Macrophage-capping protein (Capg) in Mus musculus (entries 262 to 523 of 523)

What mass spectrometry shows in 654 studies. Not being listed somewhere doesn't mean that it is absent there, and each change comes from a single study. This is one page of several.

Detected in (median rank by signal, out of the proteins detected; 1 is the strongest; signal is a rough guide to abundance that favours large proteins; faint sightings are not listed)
• cerebellum: rank 2800 of 6600 (3 studies, 2200 to 3900)
• cerebral cortex: rank 2800 of 6800 (3 studies, 2400 to 4200)
• small intestine epithelium: rank 2200 of 4200 (2 studies, 2100 to 2300)
• embryonic stem cells: rank 2400 of 5000 (19 studies, middle half 1800 to 2800)
• pancreatic islets: rank 2600 of 5900 (5 studies, 1500 to 4700)
• heart infarct border zone: rank 1900 of 2900 (1 study)
• heart left ventricle: rank 2400 of 4700 (2 studies, 2000 to 2900)
• alveolar type 2 cells: rank 2200 of 3700 (1 study)
• liver: rank 2700 of 5700 (54 studies, middle half 2200 to 3200)
• Paneth cells: rank 2500 of 4600 (1 study)
• cortical cultures: rank 2400 of 4200 (1 study)
• MEF cells: rank 2700 of 5100 (1 study)
• kidney tubules: rank 2900 of 6100 (2 studies, 2800 to 3000)
• somites: rank 3300 of 7500 (1 study)
• full-grown oocytes: rank 2200 of 3400 (1 study)
• prefrontal cortex: rank 3100 of 6200 (1 study)
• Paneth cells (Mus musculus with Salmonella enterica): rank 2600 of 4600 (1 study)
• embryo: rank 2900 of 5400 (2 studies, 2600 to 3200)
• late 1-cell embryo: rank 2900 of 5200 (2 studies, 2600 to 3100)
• late 2-cell embryo: rank 2900 of 5200 (2 studies, 2800 to 3000)
• retina: rank 3600 of 7700 (1 study)
• brain: rank 3400 of 6900 (11 studies, middle half 3300 to 4800)
• intestinal organoids: rank 3000 of 5300 (2 studies, 2000 to 4000)
• pancreatic epithelial cells: rank 3000 of 5400 (1 study)
• spermatocytes: rank 3500 of 7000 (1 study)
• pluripotent stem cells: rank 3600 of 7000 (1 study)
• testis: rank 3600 of 6600 (6 studies, 1800 to 4400)
• dentate gyrus: rank 3000 of 4700 (1 study)
• neural stem cells: rank 3600 of 6000 (2 studies, 1500 to 5600)
• midbrain: rank 3300 of 5100 (1 study)
• hippocampus: rank 3900 of 6600 (11 studies, middle half 3500 to 4500)
• neural retina: rank 3500 of 5300 (1 study)
• MII oocytes: rank 3500 of 5200 (2 studies, 3300 to 3600)
• thalamus: rank 4600 of 8800 (1 study)
• round spermatids: rank 4000 of 6100 (2 studies, 3000 to 4900)
• embryo head: rank 4900 of 7400 (1 study)
• hypothalamus: rank 4900 of 7100 (3 studies, 3700 to 5000)
• mammary xenograft tumor (Homo sapiens with Mus musculus): rank 5300 of 8100 (1 study)
• striatum: rank 5800 of 8800 (1 study)

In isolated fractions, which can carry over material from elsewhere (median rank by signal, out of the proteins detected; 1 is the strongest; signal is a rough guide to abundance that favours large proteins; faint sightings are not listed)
• gonadal white adipocytes, culture medium: rank 67 of 6900 (1 study)
• RAW264.7 cells, phagosomes: rank 47 of 2800 (1 study)
• bone marrow neutrophils, neutrophil extracellular traps: rank 75 of 4600 (1 study)
• bone marrow-derived dendritic cells, phagosomes: rank 53 of 2300 (1 study)
• bone marrow, cytoplasm: rank 110 of 7300 (1 study)
• C2C12 cells, cytoplasm: rank 130 of 6900 (1 study)
• tail tendon, high salt/SDS extract: rank 54 of 1100 (1 study)
• bone marrow neutrophils, neutrophil extracellular traps (Mus musculus with SFTS virus): rank 100 of 4200 (1 study)
• bone marrow-derived macrophages, culture medium: rank 65 of 1200 (1 study)
• RAW264.7 cells, culture medium: rank 51 of 680 (1 study)
• pancreatic cancer cell lines, culture medium: rank 58 of 650 (1 study)
• MH-S cells, extracellular vesicles: rank 160 of 4300 (1 study)
• E0771 LM2 cells, plasma membrane: rank 140 of 3300 (1 study)
• bone marrow-derived macrophages, phagosomes: rank 120 of 2100 (1 study)
• RAW264.7 cells, extracellular vesicles: rank 83 of 930 (1 study)
• embryonic fibroblasts, cytoplasm: rank 130 of 2000 (1 study)
• mast cell intracellular traps, secretome: rank 61 of 440 (1 study)
• induced regulatory T cells, cell surface: rank 150 of 2400 (1 study)
• bone marrow c-Kit+ cells, culture medium: rank 100 of 1000 (1 study)
• bone marrow-derived macrophages, extracellular vesicles: rank 94 of 830 (1 study)
• iKras PDAC cells, OOPS organic phase: rank 170 of 2600 (1 study)
• pancreatic cancer cells, culture medium: rank 180 of 2800 (1 study)
• fibroblasts, culture medium: rank 160 of 1900 (2 studies, 26 to 300)
• small intestinal epithelial cells, cytosol: rank 270 of 4900 (1 study)
• 9091 pancreatic cancer cells, culture medium: rank 200 of 2700 (1 study)
• mesothelial cells, cytosol: rank 260 of 4200 (1 study)
• mast cells, secretome: rank 77 of 340 (1 study)
• 4T1 cells, extracellular vesicles: rank 160 of 1100 (1 study)
• spleen macrophages, culture medium: rank 79 of 280 (1 study)
• embryonic fibroblasts, culture medium: rank 240 of 2300 (2 studies, 230 to 260)
• T-cell blasts, T-cell immunological synaptosomes: rank 330 of 3300 (1 study)
• brain endothelial cells, extracellular vesicles: rank 410 of 4900 (1 study)
• bone marrow, membranes: rank 580 of 8500 (1 study)
• tail tendon, soluble fraction: rank 330 of 2600 (1 study)
• J774 macrophages, light membranes: rank 390 of 3100 (1 study)
• astrocytes, culture medium: rank 410 of 3400 (1 study)
• 8661 pancreatic cancer cells, culture medium: rank 370 of 2600 (1 study)
• T-cell blasts, exosomes: rank 410 of 3100 (1 study)
• brain endothelial cells, culture medium: rank 330 of 2000 (1 study)
• dermal microvascular endothelial cells, extracellular vesicles: rank 440 of 3300 (1 study)
• cancer-associated fibroblasts, culture medium: rank 470 of 3400 (1 study)
• iKras PDAC cells, RNA-bound proteins (OOPS interface): rank 400 of 2200 (1 study)
• embryonic fibroblasts, membranes: rank 520 of 3700 (1 study)
• C2C12 myotubes, culture medium: rank 300 of 1200 (1 study)
• dental epithelium, nucleus: rank 380 of 2000 (1 study)
• cytotoxic T cells, culture medium: rank 280 of 1000 (1 study)
• kidney, nuclear extract: rank 790 of 7200 (1 study)
• brain microvessels, microvascular fragments: rank 900 of 9100 (1 study)
• TKE2 cells, extracellular vesicles: rank 330 of 1200 (1 study)
• lung, nuclear extract: rank 1000 of 7400 (1 study)
• heart left ventricle, soluble fraction: rank 940 of 5500 (1 study)
• gastrocnemius muscle, soluble fraction: rank 1100 of 4300 (1 study)
• embryonic stem cells, nucleus: rank 1400 of 6700 (1 study)
• C2C12 cells, nucleus: rank 1400 of 5800 (1 study)
• primary myoblasts, cytoplasm: rank 1100 of 3800 (1 study)

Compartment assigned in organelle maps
• cytosol: RAW264.7 cells

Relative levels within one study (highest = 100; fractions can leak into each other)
• mesangial cells 100, glomerular endothelial cells 43
• kidney 100, brain 24, liver 19
• lung 100, spleen 93, thymus 9, kidney 2
• blastocyst 100, 4-cell embryo 49, 8-cell embryo 49, late 2-cell embryo 45, down to MII oocytes 27
• cultured microglia 100, BV-2 cells 65, microglia 6
• kidney 100, liver 27, brain 24
• subcutaneous white adipose tissue 100, stomach 92, lung 74, gonadal adipose tissue 69, down to brain 6
• sciatic nerve 100, dorsal spinal cord 48, paw skin 48, dorsal root ganglion 34
• posterior presomitic mesoderm 100, anterior presomitic mesoderm 67, somites 45
• fractions of 4T1 cells: large extracellular vesicles 100, 2800 g pellet 88, motile vesicles 50, blebbisomes 48, down to small extracellular vesicles 44

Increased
• 3T3-L1 adipocytes differentiated in culture; Lactobacillus reuteri lysate vs untreated, day 8 of differentiation: 1.9× (n=4)
• amniotic fluid of mouse fetuses; day 17 vs day 11: 13× (n=3)
• aorta arch of adult male Ldlr-/- mice; high-fat diet vs normal chow diet: 2.3× (n=5)
• aorta segments of adult male Apoe-/- mice; angiotensin II infusion vs saline: 1.6× (n=48)
• aorta of Ldlr-deficient mice; high-fat diet vs regular chow diet, 3 months: 2.4× (n=4)
• aorta of Ldlr-deficient mice; high-fat diet vs regular chow diet, 6 months: 3.4× (n=4)
• blastocysts from C57BL/6J female x PWK/PhJ male mice, cultured in vitro from 8-cell embryos vs full-grown oocytes of C57BL/6J female mice; blastocyst vs full-grown oocyte: 8.8× (n=2)
• single pre-implantation mouse embryos; mTOR inhibitor (5 days) vs normal E4.5: 1.9× (n=4)
• cytoplasmic fraction of bone marrow cells from INR leukemic mice co-cultured with bone marrow endothelial cells; Compound 27 Elovl1 inhibitor (5 days) vs vehicle: 1.8× (n=3)
• sorted CD45-intermediate B220-intermediate IgM-negative pro- and pre-B cell precursors from bone marrow of mice; leukemia with heterozygous mutant IL7R vs control pro/pre-B cells: 2.2× (n=3)
• interscapular brown adipose tissue of mice; high-fat diet vs normal chow diet: 2.4× (n=4)
• brown adipose tissue of mice; Emc3 knockout vs floxed control: 1.8× (n=3)
• carotid artery and aortic vessel segments of ApoE-/- C57BL/6J mice on a high-fat diet after tandem stenosis surgery; unstable plaque vs healthy plaque-free artery: 1.8× (n=8)
• CD8+ T cells from wild-type mice; Foxk1 knockout vs wild type, CD3/CD28 stimulation for 24 h: 1.6× (n=4)
• CD8+ T cells from wild-type mice; CD3/CD28 stimulation for 48 h vs not stimulated, Foxk1 knockout: 2× (n=4)
• colon of adult C57BL/6 mice; DSS-induced colitis vs healthy control: 1.8× (n=2)
• isolated colonic epithelial cells of mice; epithelial Dhps deletion vs floxed control, both infected with Citrobacter rodentium: 4.5× (n=3)
• EpCAM+ colonic epithelial cells sorted from distal colon of C57BL/6 mice; wild-type C. rodentium-attached cells (6 dpi) vs uninfected: 1.4× (n=3)
• distal colon of mice; treated vs untreated: 1.7× (n=8)
• duodenum of adult MCPT5WT x ST2f/f littermate control mice; Hpb infection (day 14) vs naive, in control mice: 2.3× (n=4)
• duodenum of adult MCPT5Cre x ST2f/f mast cell ST2 conditional knockout mice; Hpb infection (day 14) vs naive, in mast cell ST2 cKO mice: 3.6× (n=4)
• immortalized mouse embryonic fibroblasts; Clpp knockout plus Lonp1 knockdown vs control: 1.8× (n=3)
• mouse embryonic stem cells (E14TG2a) differentiated towards epiblast-like cells; 24 h of epiblast-like cell induction vs untreated: 2.8× (n=4)
• mouse embryonic stem cells (E14TG2a) differentiated towards epiblast-like cells; 48 h of epiblast-like cell induction vs untreated: 2.3× (n=4)
• mouse embryonic stem cells (E14TG2a) differentiated towards epiblast-like cells; 72 h of epiblast-like cell induction vs untreated: 6.7× (n=4)
• mouse E14Tg2a embryonic stem cells; serum/LIF steady state vs 2iL ground state: 2.8× (n=3)
• mouse E14Tg2a embryonic stem cells; epiblast-like stem cells (72 h) vs 2iL ground state: 3.7× (n=3)
• mouse E14Tg2a embryonic stem cells; 2iL to serum/LIF for 1 day vs 2iL: 3.5× (n=3)
• mouse E14Tg2a embryonic stem cells; 2iL to serum/LIF for 3 days vs 2iL: 3.2× (n=3); this study has 2 more such comparisons
• female 1.8 XX mouse embryonic stem cells; XO vs XX wild type: 2.2× (n=6)
• female 1.8 XX mouse embryonic stem cells; Klhl13 and Dusp9 heterozygous deletion vs XX wild type: 2.3× (n=6)
• epididymal visceral white adipose tissue of mice; 8 weeks high-fat diet vs 8 weeks regular chow: 9.2× (n=5)
• epididymal visceral white adipose tissue of mice; 4 weeks high-fat diet then 4 weeks chow vs 8 weeks regular chow: 11× (n=5)
• mouse EPP2 pancreatic cancer cells with doxycycline-induced Cas9; 50 nM rapamycin (40 h) vs DMSO in control cells: 1.6× (n=5)
• mouse EPP2 pancreatic cancer cells with doxycycline-induced Cas9; Ctu1 knockout vs control, both with 50 nM rapamycin: 1.6× (n=5)
• mouse EPP2 pancreatic cancer cells with doxycycline-induced Cas9; Elp3 knockout vs control, both with 50 nM rapamycin: 1.6× (n=5)
• mouse EPP2 pancreatic cancer cells with doxycycline-induced Cas9; 50 nM rapamycin (40 h) vs DMSO in Ctu1 knockout cells: 1.9× (n=5)
• mouse EPP2 pancreatic cancer cells with doxycycline-induced Cas9; 50 nM rapamycin (40 h) vs DMSO in Elp3 knockout cells: 1.7× (n=5)
• medium conditioned for 24 h by gonadal white adipose tissue adipocytes from high-fat-diet-fed mice; medium from Atg7 knockout adipocytes vs medium from wild type adipocytes, both on high-fat diet: 2.4× (n=4)
• heart tissue of mice; heterozygous Chchd10 mutant knock-in vs wild type: 1.9× (n=4)
• heart tissue of adult mice; transverse aortic constriction (7 days) vs sham surgery (7 days): 1.7× (n=4)
• hearts of mice; AAV wild-type Rbm20 vs PBS, in wild-type mice: 2.7× (n=4)
• NP-40 soluble fraction of left ventricles of 14-17 week old mice; Rbm20 R636Q knock-in vs wild type: 1.3× (n=6)
• conditioned medium (secretome) of cultured wild-type mouse hepatocytes; TGFB1 vs untreated, in wild-type hepatocytes: 2.5× (n=4)
• hippocampus of 5-month-old mice; 5XFAD vs wild-type at 5 months of age: 14× (n=3)
• hippocampus of adult male C57BL/6N mice; pilocarpine-induced status epilepticus vs mock treatment, both 24 h after, diazepam given to both: 1.4× (n=4)
• hippocampus of mice; 5xFAD vs wild type: 2.1× (n=6)
• neutrophils differentiated from mouse Hoxb8 cells for 4 days vs mouse Hoxb8 cell-derived progenitors, before differentiation; day 4 neutrophils vs day 0 progenitors, control cells: 4.7× (n=3)
• kidney of adult mice; unilateral ureteral obstruction vs sham operation: 16× (n=5)
• left atrium of male C57BL/6J mice; old (20 months) vs young (3 months): 1.6× (n=5)
• left ventricle of male C57BL/6J mice; old (20 months) vs young (3 months): 1.7× (n=5)
• left ventricle of adult mice; high-fat diet, L-NAME and chronic hypoxia vs standard chow diet: 1.6× (n=5)
• liver of mice; CDAHFD vs regular chow: 2.9× (n=6)
• liver of male C57BL/6 mice; CCl4 vs olive oil control: 2.6× (n=3)
• livers of adult female mice after 24 h fasting; hepatocyte Tsc1 knockout with RagA GTP vs wild type: 2.1× (n=4)
• liver of mice; advanced NASH (fibrotic) vs normal: 3.8× (n=8)
• liver of Ldlr-deficient mice; high-fat diet vs regular chow diet, 3 months: 6.4× (n=6)
• liver of Ldlr-deficient mice; high-fat diet vs regular chow diet, 6 months: 10× (n=6)
• liver of mice; liver-specific Lonp1 knockout vs wild type: 1.6× (n=3)
• liver of mice; old (19-21 months) vs young adult (3-4 months): quantified only in Old (n=5)
• cytoplasmic fraction of livers from 3-month-old C57BL/6 mice; hepatocyte-specific Atg7 knockout vs control: 13×
• cytoplasmic fraction of livers from 3-month-old C57BL/6 mice; hepatocyte Atg7 knockout with p62 S351A vs control: 9.5×
• cytoplasmic fraction of livers from 3-month-old C57BL/6 mice; hepatocyte Atg7 knockout with p62 T352A vs control: 5.7×
• liver of mice; with gut microbiota vs germ-free, both fed high oleic safflower oil diet: 2.3× (n=5)
• liver of adult male mice; fast food-mimicking diet vs low-fat diet, both at 22 °C for 16 weeks: 2.7× (n=6)
• liver of adult male mice; fast food-mimicking diet vs low-fat diet, both at 22 °C for 24 weeks: 2.8× (n=6)
• liver of mice; high-fat diet vs normal chow diet: 2.3× (n=8)
• lungs of adult mice with doxycycline-inducible Nedd4-2 deletion in lung epithelial cells and littermate controls; Nedd4-2 conditional knockout vs control, both on vehicle food: 1.9× (n=8)
• lung tissue of mice; bleomycin-induced fibrosis at day 28 vs healthy day 0: 1.5× (n=4)
• lung tissue of mice; bleomycin vs saline, in Vcan heterozygous mice: 2.5× (n=3)
• lung of adult C57BL/6J mice; bleomycin (21 days) vs PBS, in wild type: 1.5× (n=3)
• cultured primary mouse mast cells; IgE and IL-33 vs untreated: 1.8× (n=4)
• CD11b-positive microglia isolated from cerebrum of mice; APP NL-G-F knock-in vs wild type, 6 months old: 3.5× (n=3)
• CD11b-positive microglia isolated from cerebrum of mice; APP NL-G-F knock-in vs wild type, 12 months old: 4.2× (n=3)
• oocyte-like cells (mini-oocytes) induced in culture from mouse embryonic stem cells vs fully grown oocytes collected from ovaries of mice; 8F mini-oocytes (day 21) vs in vivo fully grown oocytes: 3.7× (n=3)
• neural retina of mice at postnatal day 18; rd10 (vehicle-treated) vs normal C57BL/6J: 1.8× (n=4)
• pancreas of mice; cerulein-induced acute pancreatitis vs sham: 2.4× (n=6)
• proximal colon of mice; treated vs untreated: 1.9× (n=8)
• right ventricle of mice; Pkp2 conditional knockout vs control: 1.8× (n=5)
• right ventricle of male C57BL/6J mice; old (20 months) vs young (3 months): 1.6× (n=5)
• right ventricle of adult mice; high-fat diet, L-NAME and chronic hypoxia vs standard chow diet: 2.5× (n=4)
• right ventricle of adult mice; chronic hypoxia vs standard chow diet (normoxia): 1.8× (n=4)
• right ventricle of adult mice; chronic hypoxia added to high-fat diet and L-NAME vs high-fat diet and L-NAME alone: 2.1× (n=5)
• sorted male germ cells from mouse testis; round spermatids vs late diplotene spermatocytes: 1.8× (n=3)
• back skin of adult mice; imiquimod with vehicle gel vs vehicle gel only: 1.5× (n=6)
• spleen of C57BL/6J mice; 4 weeks vs 1 week of age: 3.1× (n=10)
• superior mesenteric artery of 14-week-old mice; smooth muscle-specific LRP1 knockout vs wild type: 1.9× (n=4)
• testes of adult mice; Mov10l1 conditional knockout vs littermate control: 1.7× (n=5)
• ventricular septum of male C57BL/6J mice; old (20 months) vs young (3 months): 1.6× (n=5)

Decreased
• primary B cells from mouse lymph nodes; activated vs naive: 1.8× (n=3)
• CD19+ B cells sorted from lymph nodes of adult C57BL/6 mice; LPS and IL-4 (24 h) vs naive: 1.9× (n=3)
• splenic CD23+ B cells from mice, purified and stimulated in vitro; TLR9 ligand added vs none, in wild-type B cells stimulated with anti-IgM and anti-CD40: 1.7× (n=4)
• splenic CD23+ B cells from mice, purified and stimulated in vitro; TLR9 ligand added vs none, in Rock1 knockout B cells stimulated with anti-IgM and anti-CD40: 1.7× (n=4)
• B cells purified from lymph nodes of adult C57BL/6 mice; anti-CD40 + IL-4 (40 h) vs naive: 2.3× (n=3)
• B cells purified from lymph nodes of adult C57BL/6 mice; anti-IgM (40 h) vs naive: 2.5× (n=3)
• B cells purified from lymph nodes of adult C57BL/6 mice; anti-IgM + anti-CD40 (40 h) vs naive: 3.7× (n=3)
• B cells purified from lymph nodes of adult C57BL/6 mice; anti-IgM + anti-CD40 + IL-4 (40 h) vs naive: 2.1× (n=3)
• B cells purified from lymph nodes of adult C57BL/6 mice; anti-IgM + IL-4 (40 h) vs naive: 1.8× (n=3)
• blood plasma of haptoglobin-knockout mice; 5 days after Trypanosoma brucei brucei infection vs before infection, in haptoglobin-knockout mice: 3.7× (n=4)
• Ly6C-high CD11b-low monocytes (homeostatic osteoclast precursors) sorted from bone marrow of mice; chronic inflammation vs control, in CD11b-low precursors: 1.8× (n=4)
• cecum of adult female C57BL/6J mice; germ-free vs conventional microbiota: 1.9× (n=7)
• cochleae of male BALB/c mice vs cochleae of adult male BALB/c mice; neonatal vs normal-hearing adult: 1.5× (n=3)
• astrocytes cultured from postnatal cerebral cortex of C57BL/6J mice; EGF + bFGF vs bFGF alone (10-day culture): 2× (n=4)
• mouse embryonic fibroblasts and early iPSC colonies during reprogramming with Yamanaka factors; CYLD-deficient vs wild-type, day 3 of reprogramming: 1.6× (n=3)
• mouse embryonic fibroblasts and early iPSC colonies during reprogramming with Yamanaka factors; CYLD-deficient vs wild-type, day 4 of reprogramming: 2.3× (n=3)
• mouse embryonic stem cell lines cultured in 2i medium without feeders; NOD vs B6 strain background: 1.3× (n=9)
• mouse embryonic stem cell-derived gastruloids; 120 h vs 0 h: 2.5× (n=3)
• mouse embryonic stem cell-derived gastruloids; 48 h vs 0 h: 1.6× (n=3)
• mouse embryonic stem cell-derived gastruloids; 72 h vs 0 h: 2.1× (n=3)
• mouse embryonic stem cell-derived gastruloids; 96 h vs 0 h: 3.4× (n=3)
• hearts of adult C57BL/6J mice; Alpk3 W1538X mutant (control AAV9) vs wild type: 1.5× (n=5)
• inguinal white adipose tissue of adult male C57BL/6J mice; high-fat diet-induced obesity vs chow-fed control: 2.1× (n=5)
• Slc33a1 knockout KPK mouse lung cancer cells; Slc33a1 knockout with empty vector vs Slc33a1 cDNA add-back: 1.3× (n=3)
• liver of male C57BL/6 mice; NPLC0393 vs no NPLC0393, both with CCl4: 1.7× (n=3)
• liver of C57BL/6J mice; 4 weeks vs 1 week of age: 2.3× (n=10)
• liver of female Lal-/- (lysosomal acid lipase-deficient) mice; lanifibranor (30 mg/kg, 21 days) vs vehicle: 1.8× (n=4)
• lungs of adult mice with doxycycline-inducible Nedd4-2 deletion in lung epithelial cells and littermate controls; pirfenidone vs vehicle in Nedd4-2 conditional knockout mice: 1.7× (n=8)
• extracellular vesicles from mouse macrophage cultures; Ba-EVs (periodontitis model) vs control EVs: 1.3× (n=3)
• oocyte-like cells (mini-oocytes) induced in culture from mouse embryonic stem cells vs fully grown oocytes collected from ovaries of mice; 4F mini-oocytes (day 21) vs in vivo fully grown oocytes: 2× (n=3)
• primary hepatocytes isolated from liver of adult male C57BL/6NTac mice and 2D-cultured vs liver of adult male C57BL/6NTac mice; 24 h 2D culture of primary hepatocytes vs whole liver: quantified only in Liver (n=8)
• microvesicles isolated from culture medium of mouse RAW 264.7 macrophages; Mycobacterium abscessus infection vs uninfected: 1.6× (n=3)
• subcutaneous white adipose tissue of adult male C57BL/6 mice; high-fat diet vs control diet: 2.2× (n=6)
• subcutaneous white adipose tissue of male C57BL/6J mice; cold (5 °C) vs thermoneutral (30 °C), 3 weeks: 1.7× (n=5)

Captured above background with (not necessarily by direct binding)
• streptavidin pull-downs of TurboID-biotinylated proteins from mouse N2a neuroblastoma cells stably expressing TurboID, labelled with 50 µM biotin for 30 min; BIN1 isoform 1-TurboID vs cytosolic TurboID proximity labeling: 3.3× (n=3)

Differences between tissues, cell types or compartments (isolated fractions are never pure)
• extracellular vesicles from mouse 4T1 breast cancer cells; MoVes vs large EVs: 2.3× lower (n=3)
• Mus musculus; isolated brain endothelial cells vs full brain tissue: 38× higher (n=4)
• Mus musculus; cerebellum vs frontal cortex: 2.4× higher (n=8)
• Mus musculus; GFP-positive interneurons vs GFP-negative cells, both from sham mice: quantified only in Sham GFP- (n=6)
• Mus musculus; GFP-positive interneurons vs GFP-negative cells, both sham: quantified only in GFP- sham (n=6)
• FACS-sorted cells from mouse embryonic stem cell-derived gastruloids; BFP-positive vs reporter-negative cells: 4.3× higher (n=3)
• FACS-sorted cells from mouse embryonic stem cell-derived gastruloids; RFP-positive vs reporter-negative cells: 2.1× higher (n=3)
• Mus musculus; kidney vs brain: 4.2× higher (n=2)
• Mus musculus; kidney vs brain: 4.1× higher (n=2)
• Mus musculus nuclear extract; kidney vs liver, ZT4: 31× higher (n=3)
• Mus musculus nuclear extract; kidney vs liver, ZT7: 5.9× higher (n=3)
• Mus musculus nuclear extract; kidney vs liver, ZT10: 8.2× higher (n=3)
• Mus musculus; abscess vs cortex, 4 days post infection: 4.2× higher (n=3)
• Mus musculus; lung vs kidney: 48× higher (n=3)
• Mus musculus nuclear extract; lung vs liver, ZT7: 13× higher (n=3)
• Mus musculus nuclear extract; lung vs liver, ZT10: 6.4× higher (n=3)
• Mus musculus; mesangial cells vs endothelial cells: 2.3× higher (n=5)
• mouse neural stem cells; nucleus vs cytosol: 2.4× lower (n=4)
• Mus musculus; pDC vs cDC1: 1.8× higher (n=4)
• Mus musculus; podocytes vs endothelial cells: 2.8× lower (n=5)
• heart tissue of mice; right atrium vs right ventricle: 1.6× higher (n=3)
• Mus musculus; epithelial cell-enriched fraction vs whole jejunum tissue: 1.9× lower (n=9)
• Mus musculus T-cell blasts; TIS vs parental cell lysate: 2.4× higher (n=3)
• Mus musculus T-cell blasts; exosomes vs parental cell lysate: 3.1× higher (n=3)
• Mus musculus T-cell blasts; TIS vs parental cell lysate: 2.2× higher (n=3)
• Mus musculus T-cell blasts; exosomes vs parental cell lysate: 2.3× higher (n=3)
• Mus musculus T-cell blasts; CD8+ vs CD4+ T-cell blast lysate: 2.1× lower (n=3)
• Mus musculus; thymus vs spleen: 12× lower (n=3)

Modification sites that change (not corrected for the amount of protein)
• S341 phosphorylation (P24452): mouse 3T3-L1 adipocytes differentiated in culture; dexamethasone vs untreated, both unstimulated: 1.5× higher (n=4)
• S341 phosphorylation (P24452): mouse Ba/F3 pro-B cells expressing JAK2; JAK2 V617F vs wild-type JAK2, both untreated: 2.9× lower (n=4)
• S341 phosphorylation (P24452): ULK1/ULK2 double knockout mouse embryonic fibroblasts; HBSS starvation (1 h) vs fed DMEM, in ULK1-re-expressing cells: 1.7× lower (n=5)
• S341 phosphorylation (P24452): quiescent primary lung fibroblasts from mice, grown to confluence in culture; 450 mOsm/l medium vs 350 mOsm/l control, both at 37 °C: 1.5× higher (n=2)
• Y2 phosphotyrosine (P24452): mouse NMuMG mammary epithelial cells stably expressing the indicated construct; Fgfr2 lacking exon 18 vs full-length Fgfr2: 2.8× higher (n=3)